## Uncharacterized protein C3B8.09 (SPBC3B8.09), Schizosaccharomyces pombe

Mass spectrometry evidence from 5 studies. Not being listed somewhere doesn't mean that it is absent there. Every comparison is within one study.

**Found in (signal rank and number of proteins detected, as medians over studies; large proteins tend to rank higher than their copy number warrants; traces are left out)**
cultured cells [rank 980 of 2400 (3 studies, 800 to 1600)]

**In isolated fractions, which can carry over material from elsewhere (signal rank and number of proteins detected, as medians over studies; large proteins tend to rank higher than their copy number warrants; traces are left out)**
cultured cells, culture medium [rank 400 of 2800 (1 study)]

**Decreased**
thiamine (5 h, slp1 repression) vs 0 h [fission yeast p41-nmt1:slp1 cells grown in EMM]: 1.5x (n=4)
thiamine (6 h, slp1 repression) vs 0 h [fission yeast p41-nmt1:slp1 cells grown in EMM]: 2.4x (n=4)
phosphate-free medium for 4 h vs before starvation [Schizosaccharomyces pombe whole-cell lysates]: 1.5x
phosphate-free medium for 8 h vs before starvation [Schizosaccharomyces pombe whole-cell lysates]: 1.9x
phosphate-free medium for 12 h vs before starvation [Schizosaccharomyces pombe whole-cell lysates]: 1.9x
phosphate-free medium for 24 h vs before starvation [Schizosaccharomyces pombe whole-cell lysates]: 2x
phosphate starvation for 12 h vs phosphate-replete medium [culture medium of Schizosaccharomyces pombe cells grown in defined synthetic medium for 12 h]: 1.8x (n=3)